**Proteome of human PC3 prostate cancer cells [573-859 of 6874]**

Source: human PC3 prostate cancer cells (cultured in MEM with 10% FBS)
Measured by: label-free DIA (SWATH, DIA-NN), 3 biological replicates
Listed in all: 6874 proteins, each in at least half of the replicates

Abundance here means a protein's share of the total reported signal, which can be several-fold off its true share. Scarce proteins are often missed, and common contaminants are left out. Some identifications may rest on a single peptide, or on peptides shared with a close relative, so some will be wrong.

| rank | gene | protein name | abundance (%) |
| --- | --- | --- | --- |
| 573 | SEC23A | Protein transport protein Sec23A | 0.034 |
| 574 | DPYSL2 | Dihydropyrimidinase-related protein 2 | 0.033 |
| 575 | PPP2CB | Serine/threonine-protein phosphatase 2A catalytic subunit beta isoform | 0.033 |
| 576 | MX1 | Interferon-induced GTP-binding protein Mx1 | 0.033 |
| 577 | HMGB1 | High mobility group protein B1 | 0.033 |
| 578 | CRABP1 | Cellular retinoic acid-binding protein 1 | 0.033 |
| 579 | TRAP1 | Heat shock protein 75 kDa, mitochondrial | 0.033 |
| 580 | GARS1 | Glycine--tRNA ligase | 0.033 |
| 581 | IARS1 | Isoleucine--tRNA ligase, cytoplasmic | 0.033 |
| 582 | PYGM | Glycogen phosphorylase, muscle form | 0.033 |
| 583 | SPTBN1 | Spectrin beta chain, non-erythrocytic 1 | 0.033 |
| 584 | ATP5PB | ATP synthase peripheral stalk subunit b, mitochondrial | 0.033 |
| 585 | UBE2D3 | Ubiquitin-conjugating enzyme E2 D3 | 0.033 |
| 586 | TBCA | Tubulin-specific chaperone A | 0.033 |
| 587 | PSMD8 | 26S proteasome non-ATPase regulatory subunit 8 | 0.033 |
| 588 | RAB10 | Ras-related protein Rab-10 | 0.033 |
| 589 | CORO1C | Coronin-1C | 0.033 |
| 590 | COPG1 | Coatomer subunit gamma-1 | 0.033 |
| 591 | HNRNPC | Heterogeneous nuclear ribonucleoproteins C1/C2 | 0.032 |
| 592 | ECH1 | Delta(3,5)-Delta(2,4)-dienoyl-CoA isomerase, mitochondrial | 0.032 |
| 593 | SELENBP1 | Methanethiol oxidase | 0.032 |
| 594 | CMBL | Carboxymethylenebutenolidase homolog | 0.032 |
| 595 | RAB8A | Ras-related protein Rab-8A | 0.032 |
| 596 | MLEC | Malectin | 0.032 |
| 597 | RPL36 | Large ribosomal subunit protein eL36 | 0.032 |
| 598 | PRMT1 | Protein arginine N-methyltransferase 1 | 0.032 |
| 599 | UBE2Z | Ubiquitin-conjugating enzyme E2 Z | 0.032 |
| 600 | FEN1 | Flap endonuclease 1 | 0.032 |
| 601 | SNRPD2 | Small nuclear ribonucleoprotein Sm D2 | 0.032 |
| 602 | VPS29 | Vacuolar protein sorting-associated protein 29 | 0.032 |
| 603 | CD47 | Leukocyte surface antigen CD47 | 0.032 |
| 604 | UBE2V2 | Ubiquitin-conjugating enzyme E2 variant 2 | 0.032 |
| 605 | PSMC3 | 26S proteasome regulatory subunit 6A | 0.032 |
| 606 | FXR1 | RNA-binding protein FXR1 | 0.032 |
| 607 | MAT2A | S-adenosylmethionine synthase isoform type-2 | 0.032 |
| 608 | TLN1 | Talin-1 | 0.032 |
| 609 | ITGA2 | Integrin alpha-2 | 0.032 |
| 610 | DDB1 | DNA damage-binding protein 1 | 0.031 |
| 611 | ATP2A2 | Sarcoplasmic/endoplasmic reticulum calcium ATPase 2 | 0.031 |
| 612 | BLVRB | Flavin reductase (NADPH) | 0.031 |
| 613 | DHX9 | ATP-dependent RNA helicase A | 0.031 |
| 614 | WARS1 | Tryptophan--tRNA ligase, cytoplasmic | 0.031 |
| 615 | UQCRB | Cytochrome b-c1 complex subunit 7 | 0.031 |
| 616 | CAND1 | Cullin-associated NEDD8-dissociated protein 1 | 0.031 |
| 617 | GNB1 | Guanine nucleotide-binding protein G(I)/G(S)/G(T) subunit beta-1 | 0.031 |
| 618 | GSDMD | Gasdermin-D | 0.031 |
| 619 | MCTS1 | Malignant T-cell-amplified sequence 1 | 0.031 |
| 620 | ACAT1 | Acetyl-CoA acetyltransferase, mitochondrial | 0.031 |
| 621 | KMT2C | Histone-lysine N-methyltransferase 2C | 0.031 |
| 622 | ARF6 | ADP-ribosylation factor 6 | 0.031 |
| 623 | ALDH18A1 | Delta-1-pyrroline-5-carboxylate synthase | 0.031 |
| 624 | CAD | Multifunctional protein CAD | 0.031 |
| 625 | SARS1 | Serine--tRNA ligase, cytoplasmic | 0.031 |
| 626 | FARSA | Phenylalanine--tRNA ligase alpha subunit | 0.031 |
| 627 | HPRT1 | Hypoxanthine-guanine phosphoribosyltransferase | 0.031 |
| 628 | TRIM25 | E3 ubiquitin/ISG15 ligase TRIM25 | 0.031 |
| 629 | ATP1A1 | Sodium/potassium-transporting ATPase subunit alpha-1 | 0.031 |
| 630 | SNU13 | NHP2-like protein 1 | 0.031 |
| 631 | TMA7 | Translation machinery-associated protein 7 | 0.031 |
| 632 | GSPT1 | Eukaryotic peptide chain release factor GTP-binding subunit ERF3A | 0.031 |
| 633 | PSMD2 | 26S proteasome non-ATPase regulatory subunit 2 | 0.031 |
| 634 | GSR | Glutathione reductase, mitochondrial | 0.031 |
| 635 | ST13 | Hsc70-interacting protein | 0.031 |
| 636 | ARL8B | ADP-ribosylation factor-like protein 8B | 0.031 |
| 637 | RRBP1 | Ribosome-binding protein 1 | 0.031 |
| 638 | THEM6 | Protein THEM6 | 0.031 |
| 639 | PFKP | ATP-dependent 6-phosphofructokinase, platelet type | 0.031 |
| 640 | NCEH1 | Neutral cholesterol ester hydrolase 1 | 0.031 |
| 641 | PNP | Purine nucleoside phosphorylase | 0.03 |
| 642 | PRPS2 | Ribose-phosphate pyrophosphokinase 2 | 0.03 |
| 643 | SUMO1 | Small ubiquitin-related modifier 1 | 0.03 |
| 644 | GCN1 | Stalled ribosome sensor GCN1 | 0.03 |
| 645 | PSMD13 | 26S proteasome non-ATPase regulatory subunit 13 | 0.03 |
| 646 | HSD17B12 | Very-long-chain 3-oxoacyl-CoA reductase | 0.03 |
| 647 | SPAG9 | C-Jun-amino-terminal kinase-interacting protein 4 | 0.03 |
| 648 | PDXK | Pyridoxal kinase | 0.03 |
| 649 | CLIC4 | Chloride intracellular channel protein 4 | 0.03 |
| 650 | SRP14 | Signal recognition particle 14 kDa protein | 0.03 |
| 651 | ATP5F1D | ATP synthase F(1) complex subunit delta, mitochondrial | 0.03 |
| 652 | CLTA | Clathrin light chain A | 0.03 |
| 653 | COL6A1 | Collagen alpha-1(VI) chain | 0.03 |
| 654 | TSPO | Translocator protein | 0.03 |
| 655 | HNRNPAB | Heterogeneous nuclear ribonucleoprotein A/B | 0.03 |
| 656 | RARS1 | Arginine--tRNA ligase, cytoplasmic | 0.03 |
| 657 | GDI1 | Rab GDP dissociation inhibitor alpha | 0.03 |
| 658 | PSMB7 | Proteasome subunit beta type-7 | 0.03 |
| 659 | PRKACA | cAMP-dependent protein kinase catalytic subunit alpha | 0.03 |
| 660 | ACTR3 | Actin-related protein 3 | 0.03 |
| 661 | REXO2 | Oligoribonuclease, mitochondrial | 0.03 |
| 662 | SSBP1 | Single-stranded DNA-binding protein, mitochondrial | 0.029 |
| 663 | EIF3B | Eukaryotic translation initiation factor 3 subunit B | 0.029 |
| 664 | PRPF19 | Pre-mRNA-processing factor 19 | 0.029 |
| 665 | IMPA1 | Inositol monophosphatase 1 | 0.029 |
| 666 | SNRPB2 | U2 small nuclear ribonucleoprotein B'' | 0.029 |
| 667 | SRC | Proto-oncogene tyrosine-protein kinase Src | 0.029 |
| 668 | RPS24 | Small ribosomal subunit protein eS24 | 0.029 |
| 669 | GSTO1 | Glutathione S-transferase omega-1 | 0.029 |
| 670 | NECAP2 | Adaptin ear-binding coat-associated protein 2 | 0.029 |
| 671 | GATD3 | Glutamine amidotransferase-like class 1 domain-containing protein 3, mitochondrial | 0.029 |
| 672 | ELAVL1 | ELAV-like protein 1 | 0.029 |
| 673 | TARS1 | Threonine--tRNA ligase 1, cytoplasmic | 0.029 |
| 674 | MATR3 | Matrin-3 | 0.029 |
| 675 | MAPRE1 | Microtubule-associated protein RP/EB family member 1 | 0.029 |
| 676 | TOMM70 | Mitochondrial import receptor subunit TOM70 | 0.029 |
| 677 | GAA | Lysosomal alpha-glucosidase | 0.028 |
| 678 | RPL29 | Large ribosomal subunit protein eL29 | 0.028 |
| 679 | EIF3F | Eukaryotic translation initiation factor 3 subunit F | 0.028 |
| 680 | SEC23B | Protein transport protein Sec23B | 0.028 |
| 681 | HSD17B4 | Peroxisomal multifunctional enzyme type 2 | 0.028 |
| 682 | HP1BP3 | Heterochromatin protein 1-binding protein 3 | 0.028 |
| 683 | DHRS7 | Dehydrogenase/reductase SDR family member 7 | 0.028 |
| 684 | LMNB1 | Lamin-B1 | 0.028 |
| 685 | ARCN1 | Coatomer subunit delta | 0.028 |
| 686 | EHD4 | EH domain-containing protein 4 | 0.028 |
| 687 | IARS2 | Isoleucine--tRNA ligase, mitochondrial | 0.028 |
| 688 | SLC16A3 | Monocarboxylate transporter 4 | 0.028 |
| 689 | EIF2S2 | Eukaryotic translation initiation factor 2 subunit 2 | 0.028 |
| 690 | RER1 | Protein RER1 | 0.028 |
| 691 | NUDC | Nuclear migration protein nudC | 0.028 |
| 692 | AIP | AH receptor-interacting protein | 0.028 |
| 693 | HDLBP | Vigilin | 0.027 |
| 694 | CPNE1 | Copine-1 | 0.027 |
| 695 | ESYT1 | Extended synaptotagmin-1 | 0.027 |
| 696 | TES | Testin | 0.027 |
| 697 | PRRC1 | Protein PRRC1 | 0.027 |
| 698 | TXNDC12 | Thioredoxin domain-containing protein 12 | 0.027 |
| 699 | FTH1 | Ferritin heavy chain | 0.027 |
| 700 | CRABP2 | Cellular retinoic acid-binding protein 2 | 0.027 |
| 701 | MAP4 | Microtubule-associated protein 4 | 0.027 |
| 702 | HDGF | Hepatoma-derived growth factor | 0.027 |
| 703 | ATL3 | Atlastin-3 | 0.027 |
| 704 | ALYREF | THO complex subunit 4 | 0.027 |
| 705 | SPATS2L | SPATS2-like protein | 0.027 |
| 706 | NMT1 | Glycylpeptide N-tetradecanoyltransferase 1 | 0.027 |
| 707 | PTK7 | Inactive tyrosine-protein kinase 7 | 0.027 |
| 708 | RPS15 | Small ribosomal subunit protein uS19 | 0.027 |
| 709 | AHSA1 | Activator of 90 kDa heat shock protein ATPase homolog 1 | 0.027 |
| 710 | SRSF7 | Serine/arginine-rich splicing factor 7 | 0.027 |
| 711 | NUDT21 | Cleavage and polyadenylation specificity factor subunit 5 | 0.027 |
| 712 | TNPO2 | Transportin-2 | 0.027 |
| 713 | DPP3 | Dipeptidyl peptidase 3 | 0.027 |
| 714 | DDX6 | Probable ATP-dependent RNA helicase DDX6 | 0.027 |
| 715 | SERPINB1 | Leukocyte elastase inhibitor | 0.027 |
| 716 | B2M | Beta-2-microglobulin | 0.027 |
| 717 | AP2A1 | AP-2 complex subunit alpha-1 | 0.027 |
| 718 | NUP85 | Nuclear pore complex protein Nup85 | 0.026 |
| 719 | DCTN2 | Dynactin subunit 2 | 0.026 |
| 720 | PAFAH1B1 | Platelet-activating factor acetylhydrolase IB subunit beta | 0.026 |
| 721 | KHDRBS1 | KH domain-containing, RNA-binding, signal transduction-associated protein 1 | 0.026 |
| 722 | ZMPSTE24 | CAAX prenyl protease 1 homolog | 0.026 |
| 723 | NASP | Nuclear autoantigenic sperm protein | 0.026 |
| 724 | NUMA1 | Nuclear mitotic apparatus protein 1 | 0.026 |
| 725 | RANBP1 | Ran-specific GTPase-activating protein | 0.026 |
| 726 | VPS26A | Vacuolar protein sorting-associated protein 26A | 0.026 |
| 727 | SDHB | Succinate dehydrogenase [ubiquinone] iron-sulfur subunit, mitochondrial | 0.026 |
| 728 | FKBP4 | Peptidyl-prolyl cis-trans isomerase FKBP4 | 0.026 |
| 729 | API5 | Apoptosis inhibitor 5 | 0.026 |
| 730 | SLC12A2 | Solute carrier family 12 member 2 | 0.026 |
| 731 | PSMB2 | Proteasome subunit beta type-2 | 0.026 |
| 732 | DNM3 | Dynamin-3 | 0.026 |
| 733 | ATP6V1A | V-type proton ATPase catalytic subunit A | 0.026 |
| 734 | ENO3 | Beta-enolase | 0.026 |
| 735 | COX6C | Cytochrome c oxidase subunit 6C | 0.026 |
| 736 | RTRAF | RNA transcription, translation and transport factor protein | 0.026 |
| 737 | C11orf68 | UPF0696 protein C11orf68 | 0.026 |
| 738 | SCRIB | Protein scribble homolog | 0.026 |
| 739 | DNM2 | Dynamin-2 | 0.026 |
| 740 | TPP1 | Tripeptidyl-peptidase 1 | 0.026 |
| 741 | PSME3 | Proteasome activator complex subunit 3 | 0.026 |
| 742 | GNPDA1 | Glucosamine-6-phosphate deaminase 1 | 0.026 |
| 743 | SEC61B | Protein transport protein Sec61 subunit beta | 0.025 |
| 744 | SYNE1 | Nesprin-1 | 0.025 |
| 745 | VARS1 | Valine--tRNA ligase | 0.025 |
| 746 | RUVBL1 | RuvB-like 1 | 0.025 |
| 747 | PSMB3 | Proteasome subunit beta type-3 | 0.025 |
| 748 | RAB21 | Ras-related protein Rab-21 | 0.025 |
| 749 | SF3B3 | Splicing factor 3B subunit 3 | 0.025 |
| 750 | NARS1 | Asparagine--tRNA ligase, cytoplasmic | 0.025 |
| 751 | UFM1 | Ubiquitin-fold modifier 1 | 0.025 |
| 752 | AHNAK2 | Protein AHNAK2 | 0.025 |
| 753 | MT-ATP6 | ATP synthase F(0) complex subunit a | 0.025 |
| 754 | TUBB2A | Tubulin beta-2A chain | 0.025 |
| 755 | FDPS | Farnesyl pyrophosphate synthase | 0.025 |
| 756 | ATP5PD | ATP synthase peripheral stalk subunit d, mitochondrial | 0.025 |
| 757 | NDRG1 | Protein NDRG1 | 0.025 |
| 758 | PAK2 | Serine/threonine-protein kinase PAK 2 | 0.025 |
| 759 | PPP1CA | Serine/threonine-protein phosphatase PP1-alpha catalytic subunit | 0.025 |
| 760 | ANP32B | Acidic leucine-rich nuclear phosphoprotein 32 family member B | 0.025 |
| 761 | H3-7 | Histone H3-7 | 0.025 |
| 762 | MARCKS | Myristoylated alanine-rich C-kinase substrate | 0.025 |
| 763 | ARPC1B | Actin-related protein 2/3 complex subunit 1B | 0.025 |
| 764 | GMPS | GMP synthase [glutamine-hydrolyzing] | 0.025 |
| 765 | CTTN | Src substrate cortactin | 0.025 |
| 766 | TPD52 | Tumor protein D52 | 0.025 |
| 767 | HNRNPH1 | Heterogeneous nuclear ribonucleoprotein H | 0.025 |
| 768 | SERPINH1 | Serpin H1 | 0.024 |
| 769 | RAD23B | UV excision repair protein RAD23 homolog B | 0.024 |
| 770 | IMMT | MICOS complex subunit MIC60 | 0.024 |
| 771 | PSMD3 | 26S proteasome non-ATPase regulatory subunit 3 | 0.024 |
| 772 | DHX15 | ATP-dependent RNA helicase DHX15 | 0.024 |
| 773 | ETFA | Electron transfer flavoprotein subunit alpha, mitochondrial | 0.024 |
| 774 | PSMD12 | 26S proteasome non-ATPase regulatory subunit 12 | 0.024 |
| 775 | CEBPB | CCAAT/enhancer-binding protein beta | 0.024 |
| 776 | AKR7A2 | Aflatoxin B1 aldehyde reductase member 2 | 0.024 |
| 777 | SYNJ2BP | Synaptojanin-2-binding protein | 0.024 |
| 778 | SFXN1 | Sideroflexin-1 | 0.024 |
| 779 | U2AF1 | Splicing factor U2AF 35 kDa subunit | 0.024 |
| 780 | RPL38 | Large ribosomal subunit protein eL38 | 0.024 |
| 781 | NES | Nestin | 0.024 |
| 782 | MARS1 | Methionine--tRNA ligase, cytoplasmic | 0.024 |
| 783 | PGRMC2 | Membrane-associated progesterone receptor component 2 | 0.024 |
| 784 | SLC25A11 | Mitochondrial 2-oxoglutarate/malate carrier protein | 0.024 |
| 785 | DERL1 | Derlin-1 | 0.024 |
| 786 | MTCH2 | Mitochondrial carrier homolog 2 | 0.024 |
| 787 | ETF1 | Eukaryotic peptide chain release factor subunit 1 | 0.024 |
| 788 | SUCLG1 | Succinate--CoA ligase [ADP/GDP-forming] subunit alpha, mitochondrial | 0.024 |
| 789 | UBA6 | Ubiquitin-like modifier-activating enzyme 6 | 0.024 |
| 790 | ACO2 | Aconitate hydratase, mitochondrial | 0.024 |
| 791 | SLC25A22 | Mitochondrial glutamate carrier 1 | 0.024 |
| 792 | ASNS | Asparagine synthetase [glutamine-hydrolyzing] | 0.024 |
| 793 | NACA | Nascent polypeptide-associated complex subunit alpha, muscle-specific form | 0.024 |
| 794 | EIF3A | Eukaryotic translation initiation factor 3 subunit A | 0.024 |
| 795 | DDX17 | Probable ATP-dependent RNA helicase DDX17 | 0.024 |
| 796 | VPS4B | Vacuolar protein sorting-associated protein 4B | 0.024 |
| 797 | DTYMK | Thymidylate kinase | 0.024 |
| 798 | TMED9 | Transmembrane emp24 domain-containing protein 9 | 0.024 |
| 799 | MORC3 | MORC family CW-type zinc finger protein 3 | 0.024 |
| 800 | CAT | Catalase | 0.024 |
| 801 | OPA1 | Dynamin-like GTPase OPA1, mitochondrial | 0.024 |
| 802 | OXSR1 | Serine/threonine-protein kinase OSR1 | 0.023 |
| 803 | GSS | Glutathione synthetase | 0.023 |
| 804 | RAD23A | UV excision repair protein RAD23 homolog A | 0.023 |
| 805 | DDX1 | ATP-dependent RNA helicase DDX1 | 0.023 |
| 806 | SSR4 | Translocon-associated protein subunit delta | 0.023 |
| 807 | SLIRP | SRA stem-loop-interacting RNA-binding protein, mitochondrial | 0.023 |
| 808 | BTF3 | Transcription factor BTF3 | 0.023 |
| 809 | RDH11 | Retinol dehydrogenase 11 | 0.023 |
| 810 | HAS1 | Hyaluronan synthase 1 | 0.023 |
| 811 | CUL2 | Cullin-2 | 0.023 |
| 812 | SERBP1 | SERPINE1 mRNA-binding protein 1 | 0.023 |
| 813 | PSMD11 | 26S proteasome non-ATPase regulatory subunit 11 | 0.023 |
| 814 | ARL6IP5 | PRA1 family protein 3 | 0.023 |
| 815 | SRRT | Serrate RNA effector molecule homolog | 0.023 |
| 816 | PSMD6 | 26S proteasome non-ATPase regulatory subunit 6 | 0.023 |
| 817 | MYO1D | Unconventional myosin-Id | 0.023 |
| 818 | HNRNPDL | Heterogeneous nuclear ribonucleoprotein D-like | 0.023 |
| 819 | SLC25A12 | Electrogenic aspartate/glutamate antiporter SLC25A12, mitochondrial | 0.023 |
| 820 | HNRNPL | Heterogeneous nuclear ribonucleoprotein L | 0.023 |
| 821 | GMFB | Glia maturation factor beta | 0.023 |
| 822 | ACTR1A | Alpha-centractin | 0.023 |
| 823 | RALA | Ras-related protein Ral-A | 0.023 |
| 824 | ACSL3 | Fatty acid CoA ligase Acsl3 | 0.023 |
| 825 | SF3B1 | Splicing factor 3B subunit 1 | 0.023 |
| 826 | RTN3 | Reticulon-3 | 0.022 |
| 827 | YKT6 | Synaptobrevin homolog YKT6 | 0.022 |
| 828 | CHORDC1 | Cysteine and histidine-rich domain-containing protein 1 | 0.022 |
| 829 | BOLA2 | BolA-like protein 2 | 0.022 |
| 830 | AKR1E2 | 1,5-anhydro-D-fructose reductase | 0.022 |
| 831 | DNPH1 | 5-hydroxymethyl-dUMP N-hydrolase | 0.022 |
| 832 | GLRX3 | Glutaredoxin-3 | 0.022 |
| 833 | CYRIB | CYFIP-related Rac1 interactor B | 0.022 |
| 834 | ABCE1 | ATP-binding cassette sub-family E member 1 | 0.022 |
| 835 | RPE | Ribulose-phosphate 3-epimerase | 0.022 |
| 836 | NAP1L1 | Nucleosome assembly protein 1-like 1 | 0.022 |
| 837 | DHCR7 | 7-dehydrocholesterol reductase | 0.022 |
| 838 | SBDS | Ribosome maturation protein SBDS | 0.022 |
| 839 | ACOX1 | Peroxisomal acyl-coenzyme A oxidase 1 | 0.022 |
| 840 | ANXA4 | Annexin A4 | 0.022 |
| 841 | PUF60 | Poly(U)-binding-splicing factor PUF60 | 0.022 |
| 842 | AP3M1 | AP-3 complex subunit mu-1 | 0.022 |
| 843 | CSNK2B | Casein kinase II subunit beta | 0.022 |
| 844 | NAGK | N-acetyl-D-glucosamine kinase | 0.022 |
| 845 | EIF4A2 | Eukaryotic initiation factor 4A-II | 0.022 |
| 846 | SLC2A1 | Solute carrier family 2, facilitated glucose transporter member 1 | 0.022 |
| 847 | PFKM | ATP-dependent 6-phosphofructokinase, muscle type | 0.022 |
| 848 | SNX3 | Sorting nexin-3 | 0.022 |
| 849 | ARL1 | ADP-ribosylation factor-like protein 1 | 0.022 |
| 850 | UTRN | Utrophin | 0.022 |
| 851 | MYOF | Myoferlin | 0.022 |
| 852 | OAS3 | 2'-5'-oligoadenylate synthase 3 | 0.022 |
| 853 | LGALS3BP | Galectin-3-binding protein | 0.022 |
| 854 | EIF3E | Eukaryotic translation initiation factor 3 subunit E | 0.022 |
| 855 | PRKAR2A | cAMP-dependent protein kinase type II-alpha regulatory subunit | 0.022 |
| 856 | BUB3 | Mitotic checkpoint protein BUB3 | 0.022 |
| 857 | TAP2 | Antigen peptide transporter 2 | 0.022 |
| 858 | EIF3I | Eukaryotic translation initiation factor 3 subunit I | 0.022 |
| 859 | MAP2K2 | Dual specificity mitogen-activated protein kinase kinase 2 | 0.021 |